Phosphorylation sites in human pluripotent stem cells after 8 days of cerebral organoid differentiation versus undifferentiated cells [1-371 of 5571]

Human pluripotent stem cells were guided toward neural fate as three-dimensional aggregates, the early steps of cerebral organoid formation. They were sampled over a time course and their phosphopeptides enriched and measured with isobaric tags. This comparison sets day 8 of differentiation against the undifferentiated starting cells. At day 8 the aggregates are at the neuroectoderm and early neural progenitor stage, well before a layered cortex-like structure forms.

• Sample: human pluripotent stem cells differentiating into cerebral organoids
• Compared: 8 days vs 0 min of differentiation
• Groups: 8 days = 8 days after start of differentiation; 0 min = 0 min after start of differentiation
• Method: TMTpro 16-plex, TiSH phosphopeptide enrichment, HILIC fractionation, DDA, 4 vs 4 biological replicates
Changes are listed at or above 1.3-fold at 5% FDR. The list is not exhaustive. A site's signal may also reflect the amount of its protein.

Of 14476 phosphorylation sites compared, 2769 were higher and 2802 lower in “8 days” than in “0 min”.

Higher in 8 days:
Gene	Residue	Accession	Factor	Consistent replicates
KANK4	S467	Q5T7N3	65×	4/4
NEFM	S633	P07197	55×	2/2
NEFM	S615	P07197	42×	3/3
NEFM	S670	P07197	41×	3/3
NEFM	S672	P07197	39×	3/3
DMRT3	S220	Q9NQL9	34×	4/4
NEFM	S680	P07197	31×	2/2
GAP43	T107	P17677	31×	4/4
NEFM	S628	P07197	28×	4/4
NEFM	S685	P07197	28×	4/4
NEFM	S736	P07197	25×	3/3
NEFM	S783	P07197	21×	3/3
DMRT3	S179	Q9NQL9	20×	3/3
SDC2	S188	P34741	19×	4/4
DMRT3	S180	Q9NQL9	19×	3/3
STARD9	T1169	Q9P2P6	17×	3/3
NEFM	S620	P07197	16×	4/4
NEFM	S837	P07197	16×	4/4
ARX	S67	Q96QS3	16×	3/3
NCAM1	S780	P13591	16×	2/2
VIM	S214	P08670	15×	4/4
MAP2	S823	P11137	15×	2/2
NCAM1	S784	P13591	14×	3/3
GAP43	T181	P17677	14×	4/4
ILDR2	S400	Q71H61	14×	4/4
SOX6	T410	P35712	14×	3/3
DCLK2	S355	Q8N568	14×	2/2
MECOM	S740	Q03112	13×	2/2
VIM	S39	P08670	12×	2/2
SOX6	T453	P35712	12×	3/3
AFAP1L2	S344	Q8N4X5	12×	2/2
ZFHX3	S2625	Q15911	12×	2/2
NES	S325	P48681	12×	4/4
RAI1	S1133	Q7Z5J4	12×	2/2
VIM	S72	P08670	11×	3/3
L1CAM	S1181	P32004	11×	2/2
ZFHX4	S2553	Q86UP3	11×	4/4
ANK2	T2239	Q01484	11×	2/2
MEIS1	S196	O00470	11×	4/4
NAV3	S1170	Q8IVL0	10×	2/2
NES	T315	P48681	10×	4/4
DMRTA2	S208	Q96SC8	10×	3/3
SDC2	S187	P34741	10×	4/4
SRGAP3	S858	O43295	10×	4/4
NEFM	S667	P07197	10×	2/2
TNRC18	S263	O15417	10×	3/3
MAP2	S1347	P11137	10×	4/4
SRGAP3	S948	O43295	9.8×	3/3
NES	S680	P48681	9.8×	4/4
ZFHX4	S2718	Q86UP3	9.8×	4/4
ZBTB16	T282	Q05516	9.8×	4/4
NCAM1	T798	P13591	9.7×	4/4
ILDR2	S547	Q71H61	9.5×	3/3
TMEM132C	S1046	Q8N3T6	9.4×	4/4
ZFHX3	S3432	Q15911	9.4×	3/3
SOX6	S466	P35712	9.3×	2/2
SOX1	S325	O00570	8.9×	4/4
MAP1B	S970	P46821	8.9×	3/3
MAP2	S821	P11137	8.7×	4/4
MAP2	S833	P11137	8.5×	4/4
GAP43	S109	P17677	8.3×	3/3
NEFL	S472	P07196	8.1×	4/4
MARCKS	S170	P29966	8×	4/4
CCDC92	S278	Q53HC0	8×	4/4
ZFHX4	S2724	Q86UP3	7.9×	3/3
SHROOM3	S285	Q8TF72	7.9×	4/4
ZFHX3	S2230	Q15911	7.7×	2/2
NES	S323	P48681	7.6×	2/2
SOX3	S13	P41225	7.4×	2/2
NES	S905	P48681	7.3×	4/4
NES	S320	P48681	7.1×	4/4
VIM	S339	P08670	7.1×	4/4
ILDR2	S484	Q71H61	7×	4/4
VIM	S56	P08670	7×	4/4
KLC1	S162	Q07866	6.9×	4/4
MAP1B	S1156	P46821	6.9×	2/2
NAV3	S275	Q8IVL0	6.9×	3/3
MAP2	S1634	P11137	6.9×	4/4
MEIS1	S222	O00470	6.8×	3/3
FMN2	S499	Q9NZ56	6.8×	4/4
ADGRL3	S1395	Q9HAR2	6.7×	3/3
ANK2	S1755	Q01484	6.7×	2/2
NES	S51	P48681	6.7×	4/4
SRGAP3	S874	O43295	6.6×	4/4
DENND5B	S1076	Q6ZUT9	6.6×	4/4
EPHA7	Y791	Q15375	6.6×	4/4
ITGA4	S1021	P13612	6.5×	3/3
TMCC3	T48	Q9ULS5	6.5×	3/3
FAM110A	S187	Q9BQ89	6.5×	2/2
NES	S311	P48681	6.5×	3/3
SRRM4	S500	A7MD48	6.2×	3/3
SRGAP3	S919	O43295	6.2×	3/3
SCRIB	S1508	A0A0G2JNZ2	6.2×	4/4
LMOD1	S135	P29536	6.1×	4/4
ATF3	T162	P18847	6.1×	4/4
HOMER3	T243	Q9NSC5	6.1×	4/4
ELAVL4	S233	P26378	6.1×	3/3
RAI1	S1266	Q7Z5J4	6.1×	2/2
CBX8	S191	Q9HC52	6×	2/2
GLI3	S445	P10071	6×	4/4
CDK16	S110	Q00536	6×	4/4
NES	T338	P48681	6×	4/4
DCX	S287	O43602	6×	4/4
ISL1	S148	P61371	6×	2/2
CTNNA2	S939	P26232	5.9×	3/3
ZFHX3	S1204	Q15911	5.9×	3/3
ZFHX3	S1189	Q15911	5.9×	3/3
NAV1	S648	Q8NEY1	5.8×	3/3
RAI1	S1192	Q7Z5J4	5.8×	3/3
STMN1	S46	P16949	5.8×	4/4
FMN2	S295	Q9NZ56	5.7×	4/4
NES	S842	P48681	5.7×	4/4
MAPT	S579	P10636	5.6×	3/3
TLE4	S321	Q04727	5.6×	4/4
FAM110A	S189	Q9BQ89	5.6×	4/4
TNRC18	S1359	O15417	5.6×	3/3
WDR37	S24	Q9Y2I8	5.6×	2/2
SOX5	T131	P35711	5.6×	4/4
KIF1B	S1487	O60333	5.5×	2/2
TMPO	S156	P42166	5.5×	4/4
KIAA1217	T68	Q5T5P2	5.5×	4/4
RALGAPA2	T715	Q2PPJ7	5.5×	4/4
ARHGEF12	S608	Q9NZN5	5.4×	3/3
SOX3	T90	P41225	5.4×	2/2
ZNF185	S64	O15231	5.4×	4/4
ADGRL3	S1419	Q9HAR2	5.4×	4/4
EPB41	S684	P11171	5.4×	4/4
DCX	S306	O43602	5.4×	3/3
GLI3	S78	P10071	5.3×	2/2
ELFN1	S461	P0C7U0	5.3×	3/3
SVIL	S769	O95425	5.3×	2/2
ARHGEF17	S420	Q96PE2	5.3×	2/2
MAP2	S1155	P11137	5.3×	4/4
MAP2	T1656	P11137	5.2×	3/3
CBX8	S190	Q9HC52	5.2×	3/3
MAPK8IP3	S365	Q9UPT6	5.1×	4/4
EPB41	S664	P11171	5.1×	4/4
ZFP36L1	S92	Q07352	5.1×	4/4
RTN4	S991	Q9NQC3	5.1×	4/4
PHF2	S1056	O75151	5.1×	3/3
GREB1	T1097	Q4ZG55	5.1×	3/3
ELFN1	S629	P0C7U0	5.1×	4/4
DACH1	T582	Q9UI36	5.1×	2/2
CABLES2	S152	Q9BTV7	5×	4/4
RAI1	S1191	Q7Z5J4	5×	4/4
NES	T776	P48681	5×	3/3
MAPK8IP3	S584	Q9UPT6	5×	3/3
CD47	S316	Q08722	4.9×	3/3
PYGO1	S34	Q9Y3Y4	4.9×	4/4
MAPK8IP3	S585	Q9UPT6	4.9×	4/4
FAM110B	S261	Q8TC76	4.9×	3/3
MAP2	T1649	P11137	4.9×	4/4
SOX5	S382	P35711	4.9×	4/4
PAK2	S197	Q13177	4.9×	3/3
TNRC18	S1857	O15417	4.9×	3/3
MAP2	T1154	P11137	4.9×	4/4
MAP1B	T1932	P46821	4.8×	4/4
SARM1	S54	Q6SZW1	4.8×	4/4
VCL	S346	P18206	4.8×	4/4
SAMTOR	T21	Q1RMZ1	4.8×	2/2
MAPK8IP3	T367	Q9UPT6	4.7×	2/2
NES	S768	P48681	4.7×	4/4
CTNND2	S267	Q9UQB3	4.7×	4/4
PALM	S152	O75781	4.7×	3/3
MAP2	S1324	P11137	4.7×	4/4
SDK1	S2113	Q7Z5N4	4.7×	2/2
VIM	S459	P08670	4.7×	3/3
MAPT	S721	P10636	4.6×	4/4
GPRIN1	S895	Q7Z2K8	4.6×	3/3
PDLIM5	S228	Q96HC4	4.6×	4/4
PKP4	S447	Q99569	4.6×	3/3
RAI1	T1136	Q7Z5J4	4.6×	4/4
MARCKSL1	S104	P49006	4.6×	4/4
TNRC18	S999	O15417	4.6×	2/2
NUAK1	S455	O60285	4.5×	2/2
EPB41	S709	P11171	4.5×	4/4
DCX	S339	O43602	4.5×	4/4
PXK	S448	Q7Z7A4	4.5×	4/4
NEO1	S1299	Q92859	4.5×	4/4
MAP2	S1653	P11137	4.5×	4/4
ZFP36L1	S54	Q07352	4.5×	4/4
FOXK1	S213	P85037	4.5×	4/4
MAP1B	S1915	P46821	4.4×	4/4
LRP4	S1887	O75096	4.4×	4/4
FAM110B	S259	Q8TC76	4.4×	3/3
TANC2	S1560	Q9HCD6	4.4×	2/2

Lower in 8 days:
Gene	Residue	Accession	Factor	Consistent replicates
C6orf132	S436	Q5T0Z8	15×	2/2
DNMT3B	S113	Q9UBC3	12×	4/4
ADRA2A	S346	P08913	9.8×	4/4
GALNT7	S103	Q86SF2	9.5×	4/4
IRX2	S203	Q9BZI1	8.7×	4/4
SYT6	S216	Q5T7P8	8.7×	4/4
CLDN6	T216	P56747	7.7×	3/3
VIT	T380	Q6UXI7	7.6×	4/4
GOLM1	S187	Q8NBJ4	7.6×	4/4
L1TD1	Y513	Q5T7N2	7.6×	2/2
POU5F1	S236	Q01860	7.1×	4/4
L1TD1	S518	Q5T7N2	7×	4/4
DNMT3B	S100	Q9UBC3	6.9×	4/4
GNAS	S98	H0Y7Z6	6.7×	4/4
SYN3	S455	O14994	6.6×	4/4
IRX2	S186	Q9BZI1	6.6×	4/4
PRDM14	S191	Q9GZV8	6.3×	2/2
ENAH	S531	Q8N8S7	5.9×	4/4
DNMT3B	S110	Q9UBC3	5.9×	4/4
HMX3	S180	A6NHT5	5.8×	2/2
SYN3	S447	O14994	5.6×	4/4
CACTIN	S21	Q8WUQ7	5.6×	4/4
DNMT3B	S98	Q9UBC3	5.6×	3/3
NAV2	S1098	A0A0A0MTL4	5.4×	4/4
BNC2	T381	Q6ZN30	5.4×	2/2
SYN3	S495	O14994	5×	4/4
TGOLN2	S71	O43493	5×	4/4
UTF1	S159	Q5T230	4.9×	2/2
C6orf132	S260	Q5T0Z8	4.9×	4/4
FAM83B	S766	Q5T0W9	4.8×	2/2
VRTN	S303	Q9H8Y1	4.8×	4/4
L1TD1	T575	Q5T7N2	4.8×	4/4
L1TD1	S298	Q5T7N2	4.7×	2/2
LAD1	S177	O00515	4.5×	4/4
FAM83F	S479	Q8NEG4	4.5×	2/2
ADAMTS19	S86	Q8TE59	4.4×	2/2
MIA3	S727	Q5JRA6	4.3×	4/4
CDC6	S54	Q99741	4.3×	4/4
CLDN6	Y200	P56747	4.3×	4/4
L1TD1	S561	Q5T7N2	4.2×	4/4
ENAH	S506	Q8N8S7	4.2×	4/4
GATAD2A	S137	Q86YP4	4.2×	4/4
CARMIL2	S1120	Q6F5E8	4.2×	4/4
KLRG2	S47	A4D1S0	4.2×	4/4
PLEKHG6	S622	Q3KR16	4.2×	2/2
FAM83B	S764	Q5T0W9	4.1×	2/2
DPYSL2	T13	Q16555	4.1×	4/4
UGP2	S435	Q16851	4×	3/3
ZSCAN10	S162	Q96SZ4	4×	2/2
CTTNBP2	S1542	Q8WZ74	4×	4/4
ARFGEF3	S1991	Q5TH69	4×	4/4
C6orf132	S279	Q5T0Z8	4×	4/4
NAV2	S1102	A0A0A0MTL4	4×	2/2
TRPC6	S815	Q9Y210	4×	2/2
PLCL2	S71	Q9UPR0	4×	4/4
THRAP3	S150	Q9Y2W1	3.9×	2/2
PRDM14	S173	Q9GZV8	3.9×	4/4
CARD11	S512	Q9BXL7	3.9×	4/4
EPS8L2	S217	Q9H6S3	3.9×	4/4
POLR3G	S157	O15318	3.9×	4/4
COBL	S815	O75128	3.9×	4/4
SHANK2	S475	Q9UPX8	3.8×	4/4
TRIM22	S87	Q8IYM9	3.8×	2/2
ZSCAN10	S322	Q96SZ4	3.8×	4/4
TJP2	S441	Q9UDY2	3.8×	4/4
CLDN6	T202	P56747	3.8×	4/4
KLRG2	S143	A4D1S0	3.8×	2/2
MTCL1	S1679	Q9Y4B5	3.8×	4/4
TGOLN2	S351	O43493	3.8×	4/4
CSDE1	S516	O75534	3.7×	4/4
L1TD1	S573	Q5T7N2	3.7×	3/3
NPIPA5	S165	E9PKD4	3.7×	4/4
H2AC21	S123	Q8IUE6	3.7×	3/3
LARP1	T273	Q6PKG0	3.7×	4/4
DNMT3B	S202	Q9UBC3	3.7×	3/3
C6orf132	T680	Q5T0Z8	3.6×	2/2
TJP2	S702	Q9UDY2	3.6×	4/4
TJP2	S325	Q9UDY2	3.6×	3/3
C6orf132	T671	Q5T0Z8	3.6×	2/2
CARMIL2	S1381	Q6F5E8	3.6×	4/4
SHANK2	S301	H7C1X5	3.6×	4/4
JARID2	T209	Q92833	3.6×	4/4
NOC2L	S56	Q9Y3T9	3.6×	4/4
SRRM2	S1796	Q9UQ35	3.6×	4/4
NUCB1	S369	Q02818	3.6×	4/4
CSDE1	S514	O75534	3.6×	4/4
LAD1	S355	O00515	3.6×	3/3
GOLM1	S191	Q8NBJ4	3.5×	2/2
SYN3	S484	O14994	3.5×	4/4
BCL11A	S88	Q9H165	3.5×	3/3
TJP2	T707	Q9UDY2	3.5×	2/2
EEF2	T57	P13639	3.5×	4/4
EEF2	T59	P13639	3.5×	4/4
LRIG1	T917	Q96JA1	3.5×	4/4
IMUP	S29	Q9GZP8	3.5×	4/4
CTTNBP2	S1524	Q8WZ74	3.5×	4/4
ANLN	S65	Q9NQW6	3.4×	3/3
K7EQZ3	S97	K7EQZ3	3.4×	3/3
C6orf132	S275	Q5T0Z8	3.4×	4/4
DNMT3B	T96	Q9UBC3	3.4×	3/3
L1TD1	S496	Q5T7N2	3.4×	4/4
PPL	S14	O60437	3.4×	2/2
GTF2F1	S377	P35269	3.4×	4/4
CDC42BPG	S1462	Q6DT37	3.4×	4/4
PLCL2	S17	Q9UPR0	3.4×	4/4
TEC	S308	P42680	3.4×	2/2
NPY1R	S368	P25929	3.4×	4/4
KIAA0101	S45	H0YKX3	3.3×	4/4
C6orf132	S1011	Q5T0Z8	3.3×	4/4
COBL	S235	O75128	3.3×	3/3
DNMT3B	S320	Q9UBC3	3.3×	3/3
RIF1	S2196	Q5UIP0	3.3×	4/4
ERBB2	S1174	P04626	3.3×	4/4
APP	S441	P05067	3.3×	3/3
KLRG2	T181	A4D1S0	3.3×	3/3
IRX1	S447	P78414	3.3×	4/4
GPRC5B	S362	Q9NZH0	3.2×	4/4
L1TD1	S154	Q5T7N2	3.2×	2/2
ZSCAN10	S208	Q96SZ4	3.2×	4/4
RAB25	S184	P57735	3.2×	4/4
CRYBG1	S540	Q9Y4K1	3.2×	4/4
CRYBG1	S157	Q9Y4K1	3.2×	4/4
TCF20	S1792	Q9UGU0	3.2×	4/4
L1TD1	S565	Q5T7N2	3.2×	4/4
TJP2	S244	Q9UDY2	3.2×	4/4
CGNL1	S261	Q0VF96	3.2×	3/3
ZIC3	S204	O60481	3.2×	4/4
DDX21	S89	Q9NR30	3.2×	4/4
SORBS2	S278	O94875	3.2×	4/4
TJP2	S1159	Q9UDY2	3.2×	4/4
ZNF106	S761	Q9H2Y7	3.1×	3/3
IGSF1	S1294	Q8N6C5	3.1×	4/4
DDX21	S71	Q9NR30	3.1×	4/4
RIF1	T2242	Q5UIP0	3.1×	4/4
CHPF2	S64	Q9P2E5	3.1×	2/2
RIF1	S2348	Q5UIP0	3.1×	4/4
C6orf132	S438	Q5T0Z8	3.1×	3/3
RSL1D1	T465	O76021	3.1×	4/4
BEND3	S92	Q5T5X7	3.1×	4/4
LLGL2	S965	Q6P1M3	3.1×	4/4
RNPS1	S67	Q15287	3.1×	2/2
TJP2	S978	Q9UDY2	3.1×	4/4
SLC16A1	S213	P53985	3.1×	4/4
RNMT	T77	O43148	3.1×	4/4
ZSCAN10	S160	Q96SZ4	3.1×	3/3
VCX3B	S27	A0A0A0MT50	3×	4/4
KLRG2	T141	A4D1S0	3×	2/2
BEND3	S93	Q5T5X7	3×	4/4
PPFIBP2	S414	Q8ND30	3×	3/3
NVL	T150	O15381	3×	4/4
CLK2	S58	P49760	3×	3/3
AEBP2	S371	Q6ZN18	3×	4/4
SRP72	T571	O76094	3×	3/3
CD2AP	S233	Q9Y5K6	2.9×	3/3
HMX3	S153	A6NHT5	2.9×	3/3
SHANK2	S455	Q9UPX8	2.9×	2/2
RRBP1	T235	Q9P2E9	2.9×	4/4
SLC30A3	S27	Q99726	2.9×	3/3
CEBPZ	S154	Q03701	2.9×	2/2
LMO7	S926	Q8WWI1	2.9×	4/4
NPM1	T219	P06748	2.9×	4/4
NHERF1	S280	O14745	2.9×	4/4
RRBP1	T225	Q9P2E9	2.9×	4/4
RIF1	S1454	Q5UIP0	2.9×	4/4
PCYT1B	T345	Q9Y5K3	2.9×	4/4
ZNF66	S410	Q6ZN08	2.9×	2/2
CRYBG1	S258	Q9Y4K1	2.9×	4/4
C6orf132	S373	Q5T0Z8	2.9×	4/4
ARHGAP4	S419	P98171	2.9×	4/4
SYT6	T164	Q5T7P8	2.9×	4/4
CEP170B	S519	J3KQR7	2.9×	3/3
RSL1D1	S443	O76021	2.9×	4/4
MAGI2	S1126	Q86UL8	2.9×	4/4
NHSL2	S1143	Q5HYW2	2.9×	4/4
SORBS2	T277	O94875	2.9×	4/4
PACSIN1	T184	Q9BY11	2.9×	2/2
ANLN	S642	Q9NQW6	2.9×	4/4
NOP2	S67	P46087	2.9×	3/3
DSG2	S680	Q14126	2.9×	4/4
ARHGEF19	S336	Q8IW93	2.8×	2/2
RRAS2	S186	P62070	2.8×	4/4
FAM83B	S729	Q5T0W9	2.8×	3/3
BAIAP2L1	S278	Q9UHR4	2.8×	2/2
RSL1D1	S445	O76021	2.8×	4/4
TGOLN2	S70	O43493	2.8×	3/3

Sites that rise include many on neurofilament medium chain, along with sites on GAP43, MAP2, NCAM1, DCLK2 and the forebrain-patterning factor ARX, which fits the appearance of neural progenitors and early neurons. Sites that fall sit on pluripotency proteins such as POU5F1 (OCT4), DNMT3B, L1TD1, UTF1, PRDM14 and claudin-6. These site levels were not corrected for the amount of each protein, so large changes mostly reflect proteins switched on or off during differentiation rather than altered phosphorylation of the same protein pool.